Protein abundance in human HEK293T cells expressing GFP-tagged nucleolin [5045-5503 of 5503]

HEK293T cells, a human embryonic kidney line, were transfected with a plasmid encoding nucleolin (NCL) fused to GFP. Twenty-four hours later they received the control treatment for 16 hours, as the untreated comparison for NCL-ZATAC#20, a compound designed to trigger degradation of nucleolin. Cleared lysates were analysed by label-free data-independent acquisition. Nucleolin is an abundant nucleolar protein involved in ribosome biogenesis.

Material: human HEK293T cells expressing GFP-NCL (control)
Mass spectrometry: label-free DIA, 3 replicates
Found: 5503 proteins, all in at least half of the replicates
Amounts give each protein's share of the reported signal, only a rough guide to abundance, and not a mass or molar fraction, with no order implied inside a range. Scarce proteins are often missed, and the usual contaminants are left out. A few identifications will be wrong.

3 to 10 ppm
Mitochondrial potassium channel ATP-binding subunit (ABCB8) [Q9NUT2]; Tyrosine-protein kinase ABL2 (ABL2) [P42684]; Disintegrin and metalloproteinase domain-containing protein 15 (ADAM15) [Q13444]; Disintegrin and metalloproteinase domain-containing protein 9 (ADAM9) [Q13443]; Actin filament-associated protein 1 (AFAP1) [Q8N556]; 1-acyl-sn-glycerol-3-phosphate acyltransferase gamma (AGPAT3) [Q9NRZ7]; 1-acyl-sn-glycerol-3-phosphate acyltransferase delta (AGPAT4) [Q9NRZ5]; RAC-gamma serine/threonine-protein kinase (AKT3) [Q9Y243]; Dolichyl-phosphate beta-glucosyltransferase (ALG5) [Q9Y673]; Dolichyl pyrophosphate Glc1Man9GlcNAc2 alpha-1,3-glucosyltransferase (ALG8) [Q9BVK2]; Centrosome-associated protein ALMS1 (ALMS1) [Q8TCU4]; Activating molecule in BECN1-regulated autophagy protein 1 (AMBRA1) [Q9C0C7]; Angiomotin-like protein 1 (AMOTL1) [Q8IY63]; Mineralization regulator ANKH (ANKH) [Q9HCJ1]; Ankyrin repeat domain-containing protein 13A (ANKRD13A) [Q8IZ07]; Anoctamin-6 (ANO6) [Q4KMQ2]; AP-4 complex subunit epsilon-1 (AP4E1) [Q9UPM8]; DNA-(apurinic or apyrimidinic site) endonuclease 2 (APEX2) [Q9UBZ4]; Brefeldin A-inhibited guanine nucleotide-exchange protein 3 (ARFGEF3) [Q5TH69]; Rho GTPase-activating protein 18 (ARHGAP18) [Q8N392].
Rho guanine nucleotide exchange factor 11 (ARHGEF11) [O15085]; Rho guanine nucleotide exchange factor 39 (ARHGEF39) [Q8N4T4]; AT-rich interactive domain-containing protein 4A (ARID4A) [P29374]; Protein ARK2N (ARK2N) [Q96B23]; ARL14 effector protein (ARL14EP) [Q8N8R7]; Cyclic AMP-dependent transcription factor ATF-7 (ATF7) [P17544]; Atlastin-1 (ATL1) [Q8WXF7]; Copper-transporting ATPase 1 (ATP7A) [Q04656]; Attractin (ATRN) [O75882]; Protein BANP (BANP) [Q8N9N5]; BBSome complex member BBS2 (BBS2) [Q9BXC9]; Bridge-like lipid transfer protein family member 3B (BLTP3B) [A0JNW5]; BMP-2-inducible protein kinase (BMP2K) [Q9NSY1]; Bisphosphoglycerate mutase (BPGM) [P07738]; Transcription factor IIIB 90 kDa subunit (BRF1) [Q92994]; Fanconi anemia group J protein (BRIP1) [Q9BX63]; Uncharacterized protein C14orf119 (C14orf119) [Q9NWQ9]; UPF0461 protein C5orf24 (C5orf24) [Q7Z6I8]; Caspase activity and apoptosis inhibitor 1 (CAAP1) [Q9H8G2]; Voltage-dependent calcium channel subunit alpha-2/delta-1 (CACNA2D1) [P54289].
Guided entry of tail-anchored proteins factor CAMLG (CAMLG) [P49069]; Calmodulin-regulated spectrin-associated protein 2 (CAMSAP2) [Q08AD1]; Protein CASC3 (CASC3) [O15234]; Caspase-7 (CASP7) [P55210]; Protein Daple (CCDC88C) [Q9P219]; CD59 glycoprotein (CD59) [P13987]; CD70 antigen (CD70) [P32970]; M-phase inducer phosphatase 3 (CDC25C) [P30307]; CDK5 regulatory subunit-associated protein 2 (CDK5RAP2) [Q96SN8]; Cadherin EGF LAG seven-pass G-type receptor 2 (CELSR2) [Q9HCU4]; Centrosomal protein of 131 kDa (CEP131) [Q9UPN4]; Centrosome-associated protein CEP250 (CEP250) [Q9BV73]; Centrosomal protein of 290 kDa (CEP290) [O15078]; Centrosomal protein of 76 kDa (CEP76) [Q8TAP6]; Cilia- and flagella-associated protein 298 (CFAP298) [P57076]; Cilia- and flagella-associated protein 410 (CFAP410) [O43822]; Chromodomain-helicase-DNA-binding protein 2 (CHD2) [O14647]; Choline kinase alpha (CHKA) [P35790]; Charged multivesicular body protein 1b (CHMP1B) [Q7LBR1]; Chondroitin sulfate glucuronyltransferase (CHPF2) [Q9P2E5].
Chloride channel CLIC-like protein 1 (CLCC1) [Q96S66]; C-Maf-inducing protein (CMIP) [Q8IY22]; Metal transporter CNNM2 (CNNM2) [Q9H8M5]; Cytochrome c oxidase assembly factor 6 homolog (COA6) [Q5JTJ3]; COMM domain-containing protein 1 (COMMD1) [Q8N668]; Cytochrome c oxidase copper chaperone (COX17) [Q14061]; Copine-8 (CPNE8) [Q86YQ8]; Serine/threonine-protein phosphatase CPPED1 (CPPED1) [Q9BRF8]; Lysosomal protective protein (CTSA) [P10619]; Pre-mRNA-splicing factor CWC25 homolog (CWC25) [Q9NXE8]; Cytochrome P450 20A1 (CYP20A1) [Q6UW02]; Disheveled-associated activator of morphogenesis 1 (DAAM1) [Q9Y4D1]; Probable ATP-dependent RNA helicase DDX28 (DDX28) [Q9NUL7]; Differentially expressed in FDCP 6 homolog (DEF6) [Q9H4E7]; Diacylglycerol kinase zeta (DGKZ) [Q13574]; Divergent protein kinase domain 2A (DIPK2A) [Q8NDZ4]; DIS3-like exonuclease 1 (DIS3L) [Q8TF46]; DnaJ homolog subfamily C member 17 (DNAJC17) [Q9NVM6]; Dedicator of cytokinesis protein 1 (DOCK1) [Q14185]; Ribonuclease 3 (DROSHA) [Q9NRR4].
tRNA-dihydrouridine(20a/20b) synthase [NAD(P)+]-like (DUS4L) [O95620]; Ectodysplasin-A receptor-associated adapter protein (EDARADD) [Q8WWZ3]; Histone-lysine N-methyltransferase EHMT1 (EHMT1) [Q9H9B1]; Eukaryotic translation initiation factor 2-alpha kinase 1 (EIF2AK1) [Q9BQI3]; EMILIN-2 (EMILIN2) [Q9BXX0]; BRCA2-interacting transcriptional repressor EMSY (EMSY) [Q7Z589]; Histone acetyltransferase p300 (EP300) [Q09472]; Ephrin type-A receptor 7 (EPHA7) [Q15375]; Epsin-2 (EPN2) [O95208]; DNA excision repair protein ERCC-8 (ERCC8) [Q13216]; Exocyst complex component 6 (EXOC6) [Q8TAG9]; Exocyst complex component 6B (EXOC6B) [Q9Y2D4]; Exostosin-like 3 (EXTL3) [O43909]; Acyl-CoA 6-desaturase (FADS2) [O95864]; Protein FAM133B (FAM133B) [Q5BKY9]; Protein FAM8A1 (FAM8A1) [Q9UBU6]; F-box only protein 11 (FBXO11) [Q86XK2]; F-box only protein 42 (FBXO42) [Q6P3S6]; Ferredoxin-2, mitochondrial (FDX2) [Q6P4F2]; FHF complex subunit HOOK-interacting protein 1B (FHIP1B) [Q8N612].
FHF complex subunit HOOK-interacting protein 2B (FHIP2B) [Q86V87]; Vascular endothelial growth factor receptor 3 (FLT4) [P35916]; FAD-dependent oxidoreductase domain-containing protein 2 (FOXRED2) [Q8IWF2]; Follistatin-related protein 1 (FSTL1) [Q12841]; UDP-glucose 4-epimerase (GALE) [Q14376]; Transcription factor GATA-4 (GATA4) [P43694]; ARF GTPase-activating protein GIT2 (GIT2) [Q14161]; Golgi-associated plant pathogenesis-related protein 1 (GLIPR2) [Q9H4G4]; GON-4-like protein (GON4L) [Q3T8J9]; Golgi SNAP receptor complex member 1 (GOSR1) [O95249]; Glycerol-3-phosphate acyltransferase 3 (GPAT3) [Q53EU6]; Glycerol-3-phosphate acyltransferase 4 (GPAT4) [Q86UL3]; G patch domain-containing protein 1 (GPATCH1) [Q9BRR8]; Glypican-1 (GPC1) [P35052]; Protein Aster-A (GRAMD1A) [Q96CP6]; Progranulin (GRN) [P28799]; Gasdermin-E (GSDME) [O60443]; HAUS augmin-like complex subunit 3 (HAUS3) [Q68CZ6]; HAUS augmin-like complex subunit 8 (HAUS8) [Q9BT25]; Histone deacetylase 8 (HDAC8) [Q9BY41].
Haloacid dehalogenase-like hydrolase domain-containing protein 2 (HDHD2) [Q9H0R4]; HEAT repeat-containing protein 6 (HEATR6) [Q6AI08]; Probable E3 ubiquitin-protein ligase HECTD4 (HECTD4) [Q9Y4D8]; Holliday junction recognition protein (HJURP) [Q8NCD3]; High mobility group protein HMG-I/HMG-Y (HMGA1) [P17096]; 3-hydroxy-3-methylglutaryl-coenzyme A reductase (HMGCR) [P04035]; Homeobox protein Hox-B9 (HOXB9) [P17482]; Homeobox protein Hox-D13 (HOXD13) [P35453]; Inhibitor of Bruton tyrosine kinase (IBTK) [Q9P2D0]; Intraflagellar transport protein 81 homolog (IFT81) [Q8WYA0]; Inhibitor of growth protein 5 (ING5) [Q8WYH8]; INO80 complex subunit C (INO80C) [Q6PI98]; IST1 homolog (IST1) [P53990]; Integrin alpha-V (ITGAV) [P06756]; Integrin beta-5 (ITGB5) [P18084]; Inositol-tetrakisphosphate 1-kinase (ITPK1) [Q13572]; Protein Jade-3 (JADE3) [Q92613]; KN motif and ankyrin repeat domain-containing protein 1 (KANK1) [Q14678]; KAT8 regulatory NSL complex subunit 2 (KANSL2) [Q9H9L4]; Histone acetyltransferase KAT6A (KAT6A) [Q92794].
KH homology domain-containing protein 4 (KHDC4) [Q7Z7F0]; Protein KHNYN (KHNYN) [O15037]; Kinesin-like protein KIF13B (KIF13B) [Q9NQT8]; Kinesin-like protein KIF7 (KIF7) [Q2M1P5]; Kinesin-associated protein 3 (KIFAP3) [Q92845]; Kelch-like protein 26 (KLHL26) [Q53HC5]; Kelch-like protein 42 (KLHL42) [Q9P2K6]; La-related protein 6 (LARP6) [Q9BRS8]; Lipid droplet-associated hydrolase (LDAH) [Q9H6V9]; Lipoyl synthase, mitochondrial (LIAS) [O43766]; LIX1-like protein (LIX1L) [Q8IVB5]; Leucine-rich repeat-containing protein 4B (LRRC4B) [Q9NT99]; Volume-regulated anion channel subunit LRRC8E (LRRC8E) [Q6NSJ5]; Lipolysis-stimulated lipoprotein receptor (LSR) [Q86X29]; Leucine zipper putative tumor suppressor 2 (LZTS2) [Q9BRK4]; Macoilin (MACO1) [Q8N5G2]; MAP kinase-activated protein kinase 3 (MAPKAPK3) [Q16644]; Myc-associated zinc finger protein (MAZ) [P56270]; Methyl-CpG-binding domain protein 1 (MBD1) [Q9UIS9]; Metallo-beta-lactamase domain-containing protein 1 (MBLAC1) [A4D2B0].
Induced myeloid leukemia cell differentiation protein Mcl-1 (MCL1) [Q07820]; Magnesium-dependent phosphatase 1 (MDP1) [Q86V88]; Mediator of RNA polymerase II transcription subunit 22 (MED22) [Q15528]; Mediator of RNA polymerase II transcription subunit 6 (MED6) [O75586]; Myocyte-specific enhancer factor 2D (MEF2D) [Q14814]; Mitochondrial fission factor (MFF) [Q9GZY8]; Major facilitator superfamily domain-containing protein 8 (MFSD8) [Q8NHS3]; MAX gene-associated protein (MGA) [Q8IWI9]; Uroporphyrinogen-III synthase (Mgu) [P10746]; Mesoderm induction early response protein 1 (MIER1) [Q8N108]; ER membrane protein complex subunit 5 (MMGT1) [Q8N4V1]; Molybdenum cofactor sulfurase (MOCOS) [Q96EN8]; Multiple PDZ domain protein (MPDZ) [O75970]; C-type mannose receptor 2 (MRC2) [Q9UBG0]; Large ribosomal subunit protein bL32m (MRPL32) [Q9BYC8]; Large ribosomal subunit protein bL33m (MRPL33) [O75394]; Small ribosomal subunit protein uS12m (MRPS12) [O15235]; Myb/SANT-like DNA-binding domain-containing protein 2 (MSANTD2) [Q6P1R3]; Mitochondrial peptide methionine sulfoxide reductase (MSRA) [Q9UJ68]; Mitochondrial ribosome-associated GTPase 1 (MTG1) [Q9BT17].
Peptide chain release factor 1-like, mitochondrial (MTRF1L) [Q9UGC7]; Matrix-remodeling-associated protein 7 (MXRA7) [P84157]; NEDD4-binding protein 2 (N4BP2) [Q86UW6]; N-acylneuraminate-9-phosphatase (NANP) [Q8TBE9]; Condensin-2 complex subunit H2 (NCAPH2) [Q6IBW4]; Nuclear receptor coactivator 6 (NCOA6) [Q14686]; Nuclear distribution protein nudE homolog 1 (NDE1) [Q9NXR1]; NADH dehydrogenase [ubiquinone] 1 subunit C2 (NDUFC2) [O95298]; Nectin-1 (NECTIN1) [Q15223]; Protein NEDD1 (NEDD1) [Q8NHV4]; Serine/threonine-protein kinase Nek1 (NEK1) [Q96PY6]; Nexilin (NEXN) [Q0ZGT2]; Nuclear factor of activated T-cells 5 (NFAT5) [O94916]; Nuclear factor of activated T-cells, cytoplasmic 1 (NFATC1) [O95644]; Nuclear factor related to kappa-B-binding protein (NFRKB) [Q6P4R8]; Ninein (NIN) [Q8N4C6]; Nuclear receptor subfamily 2 group C member 2 (NR2C2) [P49116]; Nuclear receptor-binding factor 2 (NRBF2) [Q96F24]; Histone-lysine N-methyltransferase, H3 lysine-36 specific (NSD1) [Q96L73]; Protein FAN (NSMAF) [Q92636].
Nuclear ubiquitous casein and cyclin-dependent kinase substrate 1 (NUCKS1) [Q9H1E3]; ADP-ribose pyrophosphatase, mitochondrial (NUDT9) [Q9BW91]; Numb-like protein (NUMBL) [Q9Y6R0]; Optineurin (OPTN) [Q96CV9]; Origin recognition complex subunit 6 (ORC6) [Q9Y5N6]; Protein OSCP1 (OSCP1) [Q8WVF1]; OTU domain-containing protein 7B (OTUD7B) [Q6GQQ9]; PAN2-PAN3 deadenylation complex catalytic subunit PAN2 (PAN2) [Q504Q3]; Probable proline--tRNA ligase, mitochondrial (PARS2) [Q7L3T8]; InaD-like protein (PATJ) [Q8NI35]; Pre-B-cell leukemia transcription factor 3 (PBX3) [P40426]; Protocadherin-9 (PCDH9) [Q9HC56]; Polycomb group RING finger protein 6 (PCGF6) [Q9BYE7]; Pericentrin (PCNT) [O95613]; Peroxisomal trans-2-enoyl-CoA reductase (PECR) [Q9BY49]; Protein PET100 homolog, mitochondrial (PET100) [P0DJ07]; GPI inositol-deacylase (PGAP1) [Q75T13]; GPI-N-acetylgalactosamine transferase PGAP4 (PGAP4) [Q9BRR3]; Phosphatase and actin regulator 2 (PHACTR2) [O75167]; Lysine-specific demethylase PHF2 (PHF2) [O75151].
PHD finger protein 21A (PHF21A) [Q96BD5]; Pleckstrin homology-like domain family B member 2 (PHLDB2) [Q86SQ0]; Paraneoplastic antigen Ma1 (PNMA1) [Q8ND90]; Paraneoplastic antigen-like protein 8A (PNMA8A) [Q86V59]; Protein O-glucosyltransferase 2 (POGLUT2) [Q6UW63]; DNA polymerase beta (POLB) [P06746]; Nuclear envelope pore membrane protein POM 121C (POM121C) [A8CG34]; Phostensin (PPP1R18) [Q6NYC8]; Serine/threonine-protein phosphatase 2A 56 kDa regulatory subunit epsilon isoform (PPP2R5E) [Q16537]; 5'-AMP-activated protein kinase subunit beta-2 (PRKAB2) [O43741]; Vitamin K-dependent protein S (PROS1) [P07225]; Proline and serine-rich protein 2 (PROSER2) [Q86WR7]; Pre-mRNA-splicing factor 18 (PRPF18) [Q99633]; Proline-serine-threonine phosphatase-interacting protein 2 (PSTPIP2) [Q9H939]; Tyrosine-protein phosphatase non-receptor type 2 (PTPN2) [P17706]; Tyrosine-protein phosphatase non-receptor type 3 (PTPN3) [P26045]; Pentraxin-related protein PTX3 (PTX3) [P26022]; Pseudouridine-5'-phosphatase (PUDP) [Q08623]; Coiled-coil domain-containing protein R3HCC1L (R3HCC1L) [Q7Z5L2]; Rab11 family-interacting protein 5 (RAB11FIP5) [Q9BXF6].
Rab-like protein 2A (RABL2A/RABL2B) [Q9UBK7]; Ras GTPase-activating protein nGAP (RASAL2) [Q9UJF2]; Ras association domain-containing protein 7 (RASSF7) [Q02833]; RCC1 domain-containing protein 1 (RCCD1) [A6NED2]; ATP-dependent DNA helicase Q4 (RECQL4) [O94761]; DNA-binding protein REPIN1 (REPIN1) [Q9BWE0]; Raftlin (RFTN1) [Q14699]; RANBP2-like and GRIP domain-containing protein 5/6 (RGPD5) [Q99666]; Rho-related GTP-binding protein RhoF (RHOF) [Q9HBH0]; E3 ubiquitin-protein ligase RNF10 (RNF10) [Q8N5U6]; E3 ubiquitin-protein ligase RNF115 (RNF115) [Q9Y4L5]; RING finger protein 141 (RNF141) [Q8WVD5]; E3 ubiquitin-protein ligase RNF167 (RNF167) [Q9H6Y7]; E3 ubiquitin-protein ligase RNF31 (RNF31) [Q96EP0]; Ribosomal protein eL42-like (RPL36AL) [Q969Q0]; Ribonuclease P protein subunit p25-like protein (RPP25L) [Q8N5L8]; Lysine-specific demethylase 9 (RSBN1) [Q5VWQ0]; Lysine-specific demethylase RSBN1L (RSBN1L) [Q6PCB5]; Replication termination factor 2 (RTF2) [Q9BY42]; Rotatin (RTTN) [Q86VV8].
Sal-like protein 1 (SALL1) [Q9NSC2]; SEC14-like protein 2 (SEC14L2) [O76054]; Protein transport protein Sec61 subunit beta (SEC61B) [P60468]; Selenoprotein F (SELENOF) [O60613]; Selenoprotein S (SELENOS) [Q9BQE4]; Semaphorin-3A (SEMA3A) [Q14563]; Sentrin-specific protease 2 (SENP2) [Q9HC62]; Sentrin-specific protease 6 (SENP6) [Q9GZR1]; Seizure 6-like protein 2 (SEZ6L2) [Q6UXD5]; SH3 domain-containing kinase-binding protein 1 (SH3KBP1) [Q96B97]; Paired amphipathic helix protein Sin3b (SIN3B) [O75182]; Excitatory amino acid transporter 3 (SLC1A1) [P43005]; Organic cation/carnitine transporter 2 (SLC22A5) [O76082]; Solute carrier family 2, facilitated glucose transporter member 3 (SLC2A3) [P11169]; Zinc transporter ZIP6 (SLC39A6) [Q13433]; Probable RNA polymerase II nuclear localization protein SLC7A6OS (SLC7A6OS) [Q96CW6]; Sodium/hydrogen exchanger 6 (SLC9A6) [Q92581]; Pre-mRNA-splicing factor SLU7 (SLU7) [O95391]; Structure-specific endonuclease subunit SLX4 (SLX4) [Q8IY92]; SPARC (SPARC) [P09486].
Spatacsin (SPG11) [Q96JI7]; Protein spinster homolog 1 (SPNS1) [Q9H2V7]; Cohesin subunit SA-1 (STAG1) [Q8WVM7]; AMSH-like protease (STAMBPL1) [Q96FJ0]; Syntaxin-16 (STX16) [O14662]; Sulfite oxidase, mitochondrial (SUOX) [P51687]; Supervillin (SVIL) [O95425]; TATA-binding protein-associated factor 2N (TAF15) [Q92804]; TAF5-like RNA polymerase II p300/CBP-associated factor-associated factor 65 kDa subunit 5L (TAF5L) [O75529]; Transcription initiation factor TFIID subunit 8 (TAF8) [Q7Z7C8]; Transcription initiation factor TFIID subunit 9 (TAF9/TAF9B) [Q16594]; Threonine--tRNA ligase 2, cytoplasmic (TARS3) [A2RTX5]; TBC1 domain family member 10A (TBC1D10A) [Q9BXI6]; Tubulin epsilon and delta complex protein 1 (TEDC1) [Q86SX3]; Teneurin-3 (TENM3) [Q9P273]; Terminal nucleotidyltransferase 4B (TENT4B) [Q8NDF8]; THO complex subunit 7 (THOC7) [Q6I9Y2]; Serine/threonine-protein kinase tousled-like 2 (TLK2) [Q86UE8]; Transmembrane protein 14C (TMEM14C) [Q9P0S9]; Transmembrane protein 209 (TMEM209) [Q96SK2].
Transmembrane protein 237 (TMEM237) [Q96Q45]; Transmembrane and ubiquitin-like domain-containing protein 1 (TMUB1) [Q9BVT8]; Tumor necrosis factor receptor superfamily member 10B (TNFRSF10B) [O14763]; DNA topoisomerase 3-alpha (TOP3A) [Q13472]; E3 ubiquitin-protein ligase TRAF7 (TRAF7) [Q6Q0C0]; Tripartite motif-containing protein 3 (TRIM3) [O75382]; Triple functional domain protein (TRIO) [O75962]; Pseudouridylate synthase TRUB2, mitochondrial (TRUB2) [O95900]; TSC22 domain family protein 3 (TSC22D3) [Q99576]; tRNA-splicing endonuclease subunit Sen54 (TSEN54) [Q7Z6J9]; Tetratricopeptide repeat protein 31 (TTC31) [Q49AM3]; Gamma-tubulin complex component 3 (TUBGCP3) [Q96CW5]; Thioredoxin domain-containing protein 11 (TXNDC11) [Q6PKC3]; S-adenosyl-L-methionine-dependent tRNA 4-demethylwyosine synthase TYW1 (TYW1) [Q9NV66]; Ubiquitin-conjugating enzyme E2 H (UBE2H) [P62256]; Ubinuclein-2 (UBN2) [Q6ZU65]; Ubiquitin domain-containing protein 2 (UBTD2) [Q8WUN7]; UL16-binding protein 3 (ULBP3) [Q9BZM4]; Ubiquitin carboxyl-terminal hydrolase 1 (USP1) [O94782]; Something about silencing protein 10 (UTP3) [Q9NQZ2].
von Hippel-Lindau disease tumor suppressor (VHL) [P40337]; Intermembrane lipid transfer protein VPS13B (VPS13B) [Q7Z7G8]; WD repeat and FYVE domain-containing protein 3 (WDFY3) [Q8IZQ1]; WD repeat-containing protein 35 (WDR35) [Q9P2L0]; WD repeat-containing protein 62 (WDR62) [O43379]; WD repeat domain-containing protein 83 (WDR83) [Q9BRX9]; YEATS domain-containing protein 4 (YEATS4) [O95619]; Zinc finger BED domain-containing protein 4 (ZBED4) [O75132]; Zinc finger and BTB domain-containing protein 11 (ZBTB11) [O95625]; Zinc finger protein with KRAB and SCAN domains 8 (ZKSCAN8) [Q15776]; Zinc finger protein 24 (ZNF24) [P17028]; Zinc finger protein 384 (ZNF384) [Q8TF68]; Zinc finger protein 483 (ZNF483) [Q8TF39]; Zinc finger protein 511 (ZNF511) [Q8NB15]; Zinc finger protein 664 (ZNF664) [Q8N3J9]; Zinc finger protein 787 (ZNF787) [Q6DD87]; Zinc finger SWIM domain-containing protein 8 (ZSWIM8) [A7E2V4].

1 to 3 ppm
tRNA (carboxymethyluridine(34)-5-O)-methyltransferase ALKBH8 (ALKBH8) [Q96BT7]; Alkaline phosphatase, tissue-nonspecific isozyme (ALPL) [P05186]; AP-4 complex subunit beta-1 (AP4B1) [Q9Y6B7]; Amyloid beta precursor like protein 2 (APLP2) [Q06481]; Apolipoprotein L2 (APOL2) [Q9BQE5]; Splicing regulator ARVCF (ARVCF) [O00192]; Beta-2-microglobulin (B2M) [P61769]; Brain acid soluble protein 1 (BASP1) [P80723]; Bridge-like lipid transfer protein family member 2 (BLTP2) [Q14667]; Peregrin (BRPF1) [P55201]; UPF0415 protein C7orf25 (C7orf25) [Q9BPX7]; CDK2-associated and cullin domain-containing protein 1 (CACUL1) [Q86Y37].
Caveolae-associated protein 1 (CAVIN1) [Q6NZI2]; Cyclin-D1-binding protein 1 (CCNDBP1) [O95273]; Chromatin remodeling regulator CECR2 (CECR2) [Q9BXF3]; Centrosomal protein of 192 kDa (CEP192) [Q8TEP8]; Cyclin-dependent kinase 2-interacting protein (CINP) [Q9BW66]; Tetranectin (CLEC3B) [P05452]; Cordon-bleu protein-like 1 (COBLL1) [Q53SF7]; Ubiquinone biosynthesis monooxygenase COQ6, mitochondrial (COQ6) [Q9Y2Z9]; Coronin-1A (CORO1A) [P31146]; Capping protein-inhibiting regulator of actin dynamics (CRACD) [Q6ZU35]; DmX-like protein 2 (DMXL2) [Q8TDJ6]; Transcription factor E4F1 (E4F1) [Q66K89].
Enhancer of polycomb homolog 1 (EPC1) [Q9H2F5]; Ethanolamine kinase 1 (ETNK1) [Q9HBU6]; EVI5-like protein (EVI5L) [Q96CN4]; FLYWCH family member 2 (FLYWCH2) [Q96CP2]; GATA zinc finger domain-containing protein 1 (GATAD1) [Q8WUU5]; Glycerol-3-phosphate acyltransferase 1, mitochondrial (GPAM) [Q9HCL2]; General transcription factor IIH subunit 3 (GTF2H3) [Q13889]; G2 and S phase-expressed protein 1 (GTSE1) [Q9NYZ3]; GDNF-inducible zinc finger protein 1 (GZF1) [Q9H116]; Interferon-related developmental regulator 1 (IFRD1) [O00458]; KICSTOR complex protein ITFG2 (ITFG2) [Q969R8]; Inositol 1,4,5-trisphosphate-gated calcium channel ITPR1 (ITPR1) [Q14643].
Dyslexia-associated protein KIAA0319-like protein (KIAA0319L) [Q8IZA0]; Lysosomal acid lipase/cholesteryl ester hydrolase (LIPA) [P38571]; Leucine-rich repeat and fibronectin type III domain-containing protein 1 (LRFN1) [Q9P244]; MAP/microtubule affinity-regulating kinase 3 (MARK3) [P27448]; Maternal embryonic leucine zipper kinase (MELK) [Q14680]; 12S rRNA N(4)-cytidine methyltransferase METTL15 (METTL15) [A6NJ78]; Mis18-binding protein 1 (MIS18BP1) [Q6P0N0]; Protein AF-9 (MLLT3) [P42568]; Unconventional myosin-IXa (MYO9A) [B2RTY4]; Glutamine-dependent NAD(+) synthetase (NADSYN1) [Q6IA69]; Neuron navigator 1 (NAV1) [Q8NEY1]; Nestin (NES) [P48681].
NF-kappa-B inhibitor epsilon (NFKBIE) [O00221]; Neurogenic locus notch homolog protein 3 (NOTCH3) [Q9UM47]; Oxidoreductase-like domain-containing protein 1 (OXLD1) [Q5BKU9]; Paralemmin-1 (PALM) [O75781]; Myomegalin (PDE4DIP) [Q5VU43]; E3 ubiquitin-protein ligase Praja-1 (PJA1) [Q8NG27]; Protein phosphatase 1 regulatory subunit 21 (PPP1R21) [Q6ZMI0]; Prostamide/prostaglandin F synthase (PRXL2B) [Q8TBF2]; Protein tyrosine phosphatase type IVA 1 (PTP4A1) [Q93096]; Receptor-type tyrosine-protein phosphatase gamma (PTPRG) [P23470]; Rab11 family-interacting protein 2 (RAB11FIP2) [Q7L804]; 2-5A-dependent ribonuclease (RNASEL) [Q05823].
Epimerase family protein SDR39U1 (SDR39U1) [Q9NRG7]; Probable helicase senataxin (SETX) [Q7Z333]; SUMO-interacting motif-containing protein 1 (SIMC1) [Q8NDZ2]; Reduced folate transporter (SLC19A1) [P41440]; Mitochondrial adenyl nucleotide antiporter SLC25A25 (SLC25A25) [Q6KCM7]; Slit homolog 2 protein (SLIT2) [O94813]; Serine racemase (SRR) [Q9GZT4]; SCL-interrupting locus protein (STIL) [Q15468]; TAF6-like RNA polymerase II p300/CBP-associated factor-associated factor 65 kDa subunit 6L (TAF6L) [Q9Y6J9]; Tyrosine-protein kinase Tec (TEC) [P42680]; Tumor necrosis factor alpha-induced protein 8 (TNFAIP8) [O95379]; Trinucleotide repeat-containing gene 18 protein (TNRC18) [O15417].
E3 ubiquitin-protein ligase TRIM4 (TRIM4) [Q9C037]; E3 ubiquitin-protein ligase TRIM56 (TRIM56) [Q9BRZ2]; Hamartin (TSC1) [Q92574]; Tetratricopeptide repeat protein 12 (TTC12) [Q9H892]; Tetratricopeptide repeat protein 7B (TTC7B) [Q86TV6]; Transcription cofactor vestigial-like protein 4 (VGLL4) [Q14135]; WASH complex subunit 2C (WASHC2C) [Q9Y4E1]; WW domain-containing oxidoreductase (WWOX) [Q9NZC7]; Zinc finger and BTB domain-containing protein 2 (ZBTB2) [Q8N680]; Palmitoyltransferase ZDHHC5 (ZDHHC5) [Q9C0B5]; Zinc finger E-box-binding homeobox 1 (ZEB1) [P37275]; Zinc finger protein-like 1 (ZFPL1) [O95159].
Zinc fingers and homeoboxes protein 1 (ZHX1) [Q9UKY1]; Zinc finger protein 217 (ZNF217) [O75362]; Zinc finger protein 330 (ZNF330) [Q9Y3S2]; Zinc finger protein 428 (ZNF428) [Q96B54]; Zinc finger protein 552 (ZNF552) [Q9H707]; Zinc finger protein 574 (ZNF574) [Q6ZN55]; Zinc finger protein 691 (ZNF691) [Q5VV52].

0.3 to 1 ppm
Cell adhesion molecule 4 (CADM4) [Q8NFZ8]; Coiled-coil domain-containing protein 91 (CCDC91) [Q7Z6B0]; Cyclin-T1 (CCNT1) [O60563]; DNA excision repair protein ERCC-1 (ERCC1) [P07992]; Steroid hormone receptor ERR1 (ESRRA) [P11474]; Protein FAM193B (FAM193B) [Q96PV7]; FYVE and coiled-coil domain-containing protein 1 (FYCO1) [Q9BQS8]; Glutathione S-transferase C-terminal domain-containing protein (GSTCD) [Q8NEC7]; Very-long-chain (3R)-3-hydroxyacyl-CoA dehydratase 1 (HACD1) [B0YJ81]; Non-histone chromosomal protein HMG-14 (HMGN1) [P05114]; Laminin subunit alpha-5 (LAMA5) [O15230]; Leucine-rich repeats and immunoglobulin-like domains protein 1 (LRIG1) [Q96JA1]; Tyrosine-protein kinase Mer (MERTK) [Q12866]; Alpha-1,3-mannosyl-glycoprotein 4-beta-N-acetylglucosaminyltransferase B (MGAT4B) [Q9UQ53]; Nuclear receptor coactivator 2 (NCOA2) [Q15596]; H/ACA ribonucleoprotein complex subunit 3 (NOP10) [Q9NPE3]; PCNA-associated factor (PCLAF) [Q15004]; Pleckstrin homology-like domain family B member 3 (PHLDB3) [Q6NSJ2].
RalA-binding protein 1 (RALBP1) [Q15311]; Sodium channel and clathrin linker 1 (SCLT1) [Q96NL6]; Trophinin (TRO) [Q12816]; Transcriptional coactivator YAP1 (YAP1) [P46937]; Zinc finger protein OZF (ZNF146) [Q15072]; Zinc finger protein 195 (ZNF195) [O14628]; Zinc finger protein 592 (ZNF592) [Q92610]; Outer kinetochore KNL1 complex subunit ZWINT (ZWINT) [O95229].

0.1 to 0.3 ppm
Calcium/calmodulin-dependent protein kinase type IV (CAMK4) [Q16566]; Cyclin-dependent kinase 13 (CDK13) [Q14004]; C-X-C chemokine receptor type 4 (CXCR4) [P61073]; Cytochrome b-245 light chain (CYBA) [P13498].

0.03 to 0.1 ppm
Lysine-specific demethylase 4C (KDM4C) [Q9H3R0].